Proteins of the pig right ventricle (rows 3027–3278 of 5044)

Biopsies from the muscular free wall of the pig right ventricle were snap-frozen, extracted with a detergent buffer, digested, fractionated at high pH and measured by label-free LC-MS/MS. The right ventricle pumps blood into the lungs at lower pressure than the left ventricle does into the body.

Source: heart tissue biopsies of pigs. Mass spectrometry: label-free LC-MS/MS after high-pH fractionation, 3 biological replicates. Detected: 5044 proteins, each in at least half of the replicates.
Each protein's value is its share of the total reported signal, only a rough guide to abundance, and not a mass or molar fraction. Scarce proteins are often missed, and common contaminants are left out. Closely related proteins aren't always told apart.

down-regulator of transcription 1, TBP-binding (negative cofactor 2) (DR1): 11 ppm; RB1-inducible coiled-coil 1 (RB1CC1): 11 ppm; Sus scrofa zinc finger protein 265 (LOC733651), mRNA. (ZRANB2): 11 ppm; ubiquitin-conjugating enzyme E2Z (UBE2Z): 11 ppm; triadin (ENSSSCG00000027613): 11 ppm; Sus scrofa activity-dependent neuroprotector homeobox (ADNP), mRNA. (ADNP): 11 ppm; aldehyde dehydrogenase 16 family, member A1 (ALDH16A1): 11 ppm; transmembrane emp24 domain trafficking protein 2 (ENSSSCG00000009772): 11 ppm.
ARGLU1: 11 ppm; Uncharacterized protein (ENSSSCG00000021848): 11 ppm; galactokinase 2 (GALK2): 11 ppm; 5-3 exoribonuclease 2 (XRN2): 11 ppm; Uncharacterized protein (POFUT2): 11 ppm; GA binding protein transcription factor, beta subunit 1 (GABPB1): 11 ppm; tumor susceptibility 101 (ENSSSCG00000021729): 11 ppm; polymerase (DNA directed), beta (ENSSSCG00000007031): 11 ppm.
STAM binding protein (STAMBP): 11 ppm; Uncharacterized protein (DYRK1A): 11 ppm; programmed cell death 10 (PDCD10): 11 ppm; Uncharacterized protein (CC2D1B): 11 ppm; ABI family, member 3 (NESH) binding protein (ABI3BP): 11 ppm; ATP-binding cassette, sub-family B (MDR/TAP), member 10 (ABCB10): 11 ppm; transducin (beta)-like 2 (TBL2): 11 ppm; flap structure-specific endonuclease 1 (FEN1): 11 ppm.
Sus scrofa guanine nucleotide binding protein-like 1 (GNL1), mRNA. (GNL1): 11 ppm; H2A histone family, member Y (H2AFY): 11 ppm; Uncharacterized protein (SERAC1): 11 ppm; interferon-induced protein 44-like (IFI44L): 11 ppm; Anoctamin (ANO10): 11 ppm; retinol binding protein 1, cellular (RBP1): 11 ppm; sodium channel, voltage-gated, type V, alpha subunit (SCN5A): 11 ppm; within bgcn homolog (Drosophila) (ENSSSCG00000000369): 11 ppm.
6-pyruvoyltetrahydropterin synthase (PTS): 11 ppm; A kinase (PRKA) anchor protein 13 (AKAP13): 11 ppm; Uncharacterized protein (ENSSSCG00000022848): 11 ppm; SWI/SNF related, matrix associated, actin dependent regulator of chromatin, subfamily d, member 3 (SMARCD3): 11 ppm; Sus scrofa protein tyrosine phosphatase, non-receptor type 1 (PTPN1), mRNA. (PTPN1): 11 ppm; Serine/threonine-protein kinase Nek6 (NEK6): 11 ppm; H2A histone family, member V (H2AFV): 11 ppm; TGF-beta activated kinase 1/MAP3K7 binding protein 1 (TAB1): 11 ppm.
NOP58 ribonucleoprotein (NOP58): 11 ppm; peroxisomal biogenesis factor 14 (PEX14): 11 ppm; collagen, type V, alpha 1 (COL5A1): 11 ppm; Sus scrofa ankyrin repeat domain 17 (ANKRD17), mRNA. (ANKRD17): 11 ppm; guanosine monophosphate reductase 2 (GMPR2): 11 ppm; protein kinase C, alpha (PRKCA): 11 ppm; Sus scrofa general transcription factor IIF, polypeptide 2, 30kDa (GTF2F2), mRNA. (GTF2F2): 11 ppm; Uncharacterized protein (MRPL55): 11 ppm.
proteasome (prosome, macropain) activator subunit 4 (PSME4): 11 ppm; HIG1 hypoxia inducible domain family, member 1A (ENSSSCG00000011290): 11 ppm; HECT and RLD domain containing E3 ubiquitin protein ligase 4 (ENSSSCG00000010236): 11 ppm; tubulin, gamma complex associated protein 2 (TUBGCP2): 11 ppm; glycerophosphodiester phosphodiesterase 1 (GDE1): 11 ppm; chromosome 11 open reading frame 68 (C11orf68): 11 ppm; musashi RNA-binding protein 1 (MSI1): 11 ppm; CD109 molecule (CD109): 11 ppm.
Sus scrofa allograft inflammatory factor 1 (AIF1), mRNA. (AIF1): 11 ppm; Uncharacterized protein (ENSSSCG00000022053): 11 ppm; Uncharacterized protein (ENSSSCG00000029618): 11 ppm; Uncharacterized protein (ENSSSCG00000029003): 11 ppm; Uncharacterized protein (ENSSSCG00000029695): 11 ppm; Sus scrofa complement component C8G (LOC100037955), mRNA. (C8G): 11 ppm; ENSSSCG00000026703: 11 ppm; ENSSSCG00000021236: 11 ppm.
EGF-like, fibronectin type III and laminin G domains (EGFLAM): 11 ppm; cytochrome c oxidase assembly factor 6 homolog (S. cerevisiae) (ENSSSCG00000010161): 11 ppm; Uncharacterized protein (ENSSSCG00000017148): 11 ppm; alkB, alkylation repair homolog 3 (E. coli) (ENSSSCG00000025731): 11 ppm; histone deacetylase 2 (HDAC2): 11 ppm; penta-EF-hand domain containing 1 (ENSSSCG00000003602): 11 ppm; golgi brefeldin A resistant guanine nucleotide exchange factor 1 (GBF1): 10 ppm; cytochrome c oxidase assembly factor 7 (putative) (SELRC1): 10 ppm.
pelota homolog (Drosophila) (PELO): 10 ppm; Sulfurtransferase (ENSSSCG00000029638): 10 ppm; serum response factor (c-fos serum response element-binding transcription factor) (SRF): 10 ppm; intersectin 1 (SH3 domain protein) (ITSN1): 10 ppm; Uncharacterized protein (ENSSSCG00000025738): 10 ppm; methionine sulfoxide reductase A (MSRA): 10 ppm; transmembrane emp24 protein transport domain containing 4 (TMED4): 10 ppm; Uncharacterized protein (ENSSSCG00000025392): 10 ppm.
Uncharacterized protein (ENSSSCG00000014623): 10 ppm; ubiquitin-conjugating enzyme E2 variant 2 (UBE2V2): 10 ppm; deafness, autosomal dominant 5 (DFNA5): 10 ppm; syndecan binding protein (syntenin) (SDCBP): 10 ppm; Sus scrofa DnaJ (Hsp40) homolog, subfamily B, member 1 (DNAJB1), mRNA. (DNAJB1): 10 ppm; trafficking protein particle complex 5 (TRAPPC5): 10 ppm; microtubule-associated protein tau (MAPT): 10 ppm; translin (TSN): 10 ppm.
Sus scrofa solute carrier family 9 (sodium/hydrogen exchanger), member 3 regulator 1 (SLC9A3R1), mRNA. (SLC9A3R1): 10 ppm; CDC42 effector protein (Rho GTPase binding) 1 (CDC42EP1): 10 ppm; Uncharacterized protein (RUVBL1): 10 ppm; Uncharacterized protein (PRRC1): 10 ppm; brain and reproductive organ-expressed (TNFRSF1A modulator) (BABAM2): 10 ppm; Coagulation factor XII (ENSSSCG00000028936): 10 ppm; glutamate-cysteine ligase, modifier subunit (ENSSSCG00000006891): 10 ppm; Sus scrofa signal peptidase complex subunit 1 homolog (S. cerevisiae) (SPCS1), mRNA. (SPCS1): 10 ppm.
Sus scrofa transmembrane and coiled-coil domains 1 (TMCO1), mRNA. (TMCO1): 10 ppm; CD5 molecule-like (CD5L): 10 ppm; acyl-CoA synthetase long-chain family member 3 (ACSL3): 10 ppm; general transcription factor IIIC, polypeptide 4, 90kDa (GTF3C4): 10 ppm; mediator of DNA-damage checkpoint 1 (MDC1): 10 ppm; phosphatidylinositol 4-kinase, catalytic, alpha (PI4KA): 10 ppm; Rho guanine nucleotide exchange factor (GEF) 12 (ARHGEF12): 10 ppm; Uncharacterized protein (PIGT): 10 ppm.
Uncharacterized protein (MYO5A): 10 ppm; NmrA-like family domain containing 1 (NMRAL1): 10 ppm; Uncharacterized protein (MTPAP): 10 ppm; SEC31 homolog B (S. cerevisiae) (SEC31B): 10 ppm; Uncharacterized protein (RAVER1): 10 ppm; BCL2-associated athanogene 5 (BAG5_tv3): 10 ppm; chromosome 9 open reading frame 41 (CARNMT1): 10 ppm; elaC ribonuclease Z 2 (ELAC2): 10 ppm.
cAMP-dependent protein kinase inhibitor gamma (PKIG): 10 ppm; LUC7-like 3 (S. cerevisiae) (ENSSSCG00000017555): 10 ppm; peptidylprolyl isomerase (cyclophilin)-like 1 (ENSSSCG00000030390): 10 ppm; Uncharacterized protein (FBN2): 10 ppm; Ssc.11914: 10 ppm; RNA methyltransferase like 1 (MRM3): 10 ppm; Sus scrofa lectin, galactoside-binding, soluble, 3 (LGALS3), mRNA. (LGALS3): 10 ppm; OTU deubiquitinase 7B (OTUD7B): 10 ppm.
U2 snRNP-associated SURP domain containing (U2SURP): 10 ppm; peptidyl-tRNA hydrolase 1 homolog (S. cerevisiae) (PTRH1): 10 ppm; Uncharacterized protein (ENSSSCG00000024711): 10 ppm; threonyl-tRNA synthetase-like 2 (TARSL2): 10 ppm; splicing factor 3b, subunit 4, 49kDa (SF3B4): 10 ppm; secretory carrier membrane protein 2 (SCAMP2): 10 ppm; Sus scrofa breast carcinoma amplified sequence 2 (BCAS2), mRNA. (BCAS2): 10 ppm; Sus scrofa chromosome 15 open reading frame 24 ortholog (C7H15orf24), mRNA. (EMC7): 10 ppm.
ubiquitin protein ligase E3 component n-recognin 1 (UBR1): 10 ppm; cannabinoid receptor interacting protein 1 (CNRIP1): 10 ppm; sorbitol dehydrogenase (SORD): 10 ppm; BCL2-antagonist/killer 1 (BAK1): 9.9 ppm; mevalonate kinase (MVK): 9.9 ppm; Uncharacterized protein (ENSSSCG00000021283): 9.9 ppm; Sus scrofa polymerase (RNA) II (DNA directed) polypeptide I, 14.5kDa (POLR2I), transcript variant 1, mRNA. (POLR2I): 9.9 ppm; Uncharacterized protein (PHKG1): 9.9 ppm.
Rho guanine nucleotide exchange factor (GEF) 17 (ARHGEF17): 9.9 ppm; staufen double-stranded RNA binding protein 2 (STAU2): 9.9 ppm; FES proto-oncogene, tyrosine kinase (FES): 9.9 ppm; nudix (nucleoside diphosphate linked moiety X)-type motif 6 (NUDT6): 9.9 ppm; coiled-coil-helix-coiled-coil-helix domain containing 5 (CHCHD5): 9.9 ppm; far upstream element (FUSE) binding protein 3 (FUBP3): 9.9 ppm; RAN guanine nucleotide release factor (RANGRF): 9.8 ppm; methionine sulfoxide reductase B1 (ENSSSCG00000023369): 9.8 ppm.
cGMP-dependent protein kinase 1 (PRKG1): 9.8 ppm; RAB5A, member RAS oncogene family (RAB5A): 9.8 ppm; cleft lip and palate associated transmembrane protein 1 (CLPTM1): 9.8 ppm; ENSSSCG00000021555: 9.8 ppm; complement component 1, q subcomponent, C chain (C1QC): 9.8 ppm; vascular cell adhesion molecule 1 (VCAM1): 9.8 ppm; SIN3 transcription regulator family member A (SIN3A): 9.8 ppm; ENSSSCG00000003655: 9.7 ppm.
immunoglobulin J polypeptide, linker protein for immunoglobulin alpha and mu polypeptides (ENSSSCG00000008939): 9.7 ppm; phospholipase C, gamma 1 (PLCG1): 9.7 ppm; TMX2: 9.7 ppm; twinfilin actin-binding protein 1 (TWF1): 9.7 ppm; NADH dehydrogenase (ubiquinone) complex I, assembly factor 2 (NDUFAF2): 9.7 ppm; heat shock 70kDa protein 4-like (HSPA4L): 9.7 ppm; HIV-1 Tat interactive protein 2, 30kDa (HTATIP2): 9.7 ppm; Uncharacterized protein (ENSSSCG00000026231): 9.7 ppm.
dishevelled associated activator of morphogenesis 1 (DAAM1): 9.6 ppm; Uncharacterized protein (ENSSSCG00000016154): 9.6 ppm; Choline transporter-like protein 2 (SLC44A2): 9.6 ppm; tetratricopeptide repeat domain 1 (ENSSSCG00000017039): 9.6 ppm; lysosomal-associated membrane protein 2 (LAMP2): 9.6 ppm; Uncharacterized protein (NUBPL): 9.6 ppm; nucleolar protein 3 (apoptosis repressor with CARD domain) (ENSSSCG00000022457): 9.6 ppm; CD2 (cytoplasmic tail) binding protein 2 (CD2BP2): 9.6 ppm.
All-trans-retinol 13,14-reductase (RETSAT): 9.6 ppm; RNA binding motif protein 10 (RBM10): 9.6 ppm; nucleotide binding protein 2 (NUBP2): 9.6 ppm; Uncharacterized protein (ENSSSCG00000017984): 9.6 ppm; BRCA2 and CDKN1A interacting protein (BCCIP): 9.6 ppm; casein kinase 1, epsilon (CSNK1E): 9.6 ppm; Uncharacterized protein (ENSSSCG00000008074): 9.6 ppm; exportin 7 (XPO7): 9.6 ppm.
Uncharacterized protein (ABCF2): 9.6 ppm; tissue specific transplantation antigen P35B (TSTA3): 9.5 ppm; COMM domain containing 10 (COMMD10): 9.5 ppm; PPP3CA: 9.5 ppm; Uncharacterized protein (COL4A3BP): 9.5 ppm; Uncharacterized protein (SEC24D): 9.5 ppm; bone marrow stromal cell antigen 1 (BST1): 9.5 ppm; Sus scrofa TNF receptor-associated factor 6 (TRAF6), mRNA. (TRAF6): 9.5 ppm.
nuclear factor of kappa light polypeptide gene enhancer in B-cells inhibitor, epsilon (NFKBIE): 9.5 ppm; glycerophosphocholine phosphodiesterase GDE1 homolog (S. cerevisiae) (GPCPD1): 9.5 ppm; thyroid hormone receptor interactor 11 (TRIP11): 9.5 ppm; ubiquitin specific peptidase 13 (isopeptidase T-3) (USP13): 9.5 ppm; pyruvate dehydrogenase phosphatase regulatory subunit (ENSSSCG00000025121): 9.5 ppm; peptidoglycan recognition protein 2 (PGLYRP2): 9.4 ppm; syntaxin 17 (STX17): 9.4 ppm; ELOA: 9.4 ppm.
heme binding protein 2 (HEBP2): 9.4 ppm; regulator of chromosome condensation 2 (RCC2): 9.4 ppm; UFM1-specific peptidase 2 (UFSP2): 9.4 ppm; tripartite motif containing 63, E3 ubiquitin protein ligase (TRIM63): 9.4 ppm; fucosidase, alpha-L- 2, plasma (FUCA2): 9.4 ppm; AT hook containing transcription factor 1 (AHCTF1): 9.4 ppm; ubiquilin 4 (UBQLN4): 9.4 ppm; glyoxylate reductase 1 homolog (Arabidopsis) (GLYR1): 9.4 ppm.
cytochrome c oxidase assembly homolog 15 (yeast) (COX15): 9.3 ppm; vacuolar protein sorting 4 homolog B (S. cerevisiae) (VPS4B): 9.3 ppm; protein phosphatase 1, regulatory subunit 21 (PPP1R21): 9.3 ppm; ENSSSCG00000023205: 9.3 ppm; eukaryotic translation initiation factor 5 (ENSSSCG00000027421): 9.3 ppm; TBC1 domain family, member 15 (TBC1D15): 9.3 ppm; Sus scrofa RAB3A, member RAS oncogene family (RAB3A), mRNA. (RAB3A): 9.3 ppm; Uncharacterized protein (TMEM201): 9.3 ppm.
acyl-CoA thioesterase 8 (ACOT8): 9.3 ppm; makorin ring finger protein 2 (MKRN2): 9.3 ppm; Uncharacterized protein (CTDP1): 9.3 ppm; EPS8: 9.3 ppm; ENSSSCG00000024691: 9.2 ppm; histidyl-tRNA synthetase 2, mitochondrial (HARS2): 9.2 ppm; ectonucleoside triphosphate diphosphohydrolase 1 (ENTPD1): 9.2 ppm; Uncharacterized protein (NUDT5): 9.2 ppm.
DEAD (Asp-Glu-Ala-Asp) box polypeptide 18 (DDX18): 9.2 ppm; Dab, mitogen-responsive phosphoprotein, homolog 2 (Drosophila) (DAB2): 9.2 ppm; Arginase-1 (ARG1): 9.2 ppm; alkylglycerone phosphate synthase (AGPS): 9.2 ppm; 2-5-oligoadenylate synthetase 2, 69/71kDa (OAS2): 9.2 ppm; Uncharacterized protein (GOLGA1): 9.2 ppm; Sus scrofa apolipoprotein C-II (APOC2), mRNA. (APOC2): 9.2 ppm; poly (ADP-ribose) polymerase family, member 14 (PARP14): 9.1 ppm.
Uncharacterized protein (ENSSSCG00000022612): 9.1 ppm; cilia and flagella associated protein 36 (CFAP36): 9.1 ppm; testis derived transcript (3 LIM domains) (TES): 9.1 ppm; RAB23, member RAS oncogene family (RAB23): 9.1 ppm; hematological and neurological expressed 1 (JPT1): 9.1 ppm; coiled-coil domain containing 170 (CCDC170): 9.1 ppm; trafficking protein particle complex 11 (TRAPPC11): 9.1 ppm; rabaptin, RAB GTPase binding effector protein 2 (RABEP2): 9.1 ppm.
ENSSSCG00000026681: 9.1 ppm; Uncharacterized protein (MMRN2): 9.1 ppm; pumilio RNA-binding family member 2 (PUM2): 9 ppm; catenin (cadherin-associated protein), alpha 3 (CTNNA3): 9 ppm; solute carrier family 12 (sodium/potassium/chloride transporter), member 2 (SLC12A2): 9 ppm; PUS7: 9 ppm; ATPase, H+ transporting, lysosomal 38kDa, V0 subunit d1 (ATP6V0D1): 9 ppm; cleavage stimulation factor, 3 pre-RNA, subunit 2, 64kDa (CSTF2): 9 ppm.
Uncharacterized protein (ENSSSCG00000009848): 9 ppm; xanthine dehydrogenase (XDH): 9 ppm; steroid receptor RNA activator 1 (SRA1): 9 ppm; Uncharacterized protein (ENSSSCG00000016544): 9 ppm; PTC7 protein phosphatase homolog (S. cerevisiae) (PPTC7): 9 ppm; enolase superfamily member 1 (ENOSF1): 9 ppm; tubulin, gamma complex associated protein 3 (TUBGCP3): 9 ppm; Uncharacterized protein (TAF15): 9 ppm.
microtubule associated tumor suppressor candidate 2 (ENSSSCG00000009323): 8.9 ppm; glypican 4 (GPC4): 8.9 ppm; vacuolar protein sorting 28 homolog (S. cerevisiae) (VPS28): 8.9 ppm; potassium inwardly-rectifying channel, subfamily J, member 8 (KCNJ8): 8.9 ppm.